## Danio rerio Glycerophosphodiester phosphodiesterase domain containing 1 like (gdpd3a) [Q6P2T3]

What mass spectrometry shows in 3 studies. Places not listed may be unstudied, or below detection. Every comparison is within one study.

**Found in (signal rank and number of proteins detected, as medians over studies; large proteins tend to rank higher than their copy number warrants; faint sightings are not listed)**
sperm | rank 1600 of 4700 (1 study)
larval trunk | rank 3700 of 5700 (1 study)

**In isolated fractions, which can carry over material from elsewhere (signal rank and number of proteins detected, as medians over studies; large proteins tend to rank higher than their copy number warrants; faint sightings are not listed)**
lens, nucleus | rank 280 of 1500 (1 study)